# Caecal contents of colonized germ-free mice 45 min after a 15 min restraint stress versus unstressed mice

These male C57BL/6J mice were born and raised germ-free until weaning. They were then moved to standard housing on bedding used by conventional mice, so that they picked up a gut microbiota. As adults they were restrained for 15 minutes, returned to their home cage for 45 minutes, and killed. Their caecal contents were then compared with those of unstressed colonized mice that were handled and transported the same way.

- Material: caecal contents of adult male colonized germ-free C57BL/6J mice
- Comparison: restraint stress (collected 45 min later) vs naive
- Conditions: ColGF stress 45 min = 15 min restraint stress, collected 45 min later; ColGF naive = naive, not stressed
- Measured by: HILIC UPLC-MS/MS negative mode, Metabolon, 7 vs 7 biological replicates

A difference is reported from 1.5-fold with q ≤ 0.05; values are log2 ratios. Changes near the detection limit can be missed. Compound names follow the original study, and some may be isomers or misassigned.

Of 102 compounds tested, 4 were higher and 8 lower in “ColGF stress 45 min” than in “ColGF naive”.

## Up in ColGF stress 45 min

| Compound | Log2 fold change | Consistent replicates | q |
| --- | --- | --- | --- |
| 2-Oxoglutaric acid | +1.4 | 7/7 | 0.04 |
| Fumaric acid | +0.9 | 7/7 | 0.04 |
| Succinic acid | +0.9 | 7/7 | 0.001 |
| alpha-Ketoglutaramate (tentative) | +0.7 | 7/7 | 0.05 |

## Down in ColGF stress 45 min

| Molecule | Log2 fold change | Consistent replicates | q |
| --- | --- | --- | --- |
| Maltose | -1.7 | 6/7 | 0.05 |
| 2,6-Dihydroxybenzoic acid | -1.7 | 7/7 | 0.001 |
| Arabinose | -1.5 | 7/7 | 0.02 |
| Gentisic acid | -1.4 | 7/7 | 0.03 |
| Galactosylglycerol | -1.3 | 7/7 | 0.03 |
| Salicylic acid | -1.0 | 7/7 | 0.03 |
| Xylose | -0.9 | 7/7 | 0.05 |
| Ribulose or Xylulose | -0.9 | 7/7 | 0.04 |

The tricarboxylic-acid-cycle intermediates 2-oxoglutarate, fumarate and succinate are higher after stress. Sugars (maltose, arabinose, xylose) and plant-derived phenolic acids (gentisic, salicylic and 2,6-dihydroxybenzoic acid) are lower. A microbiota acquired from bedding after weaning may not match that of conventionally raised mice.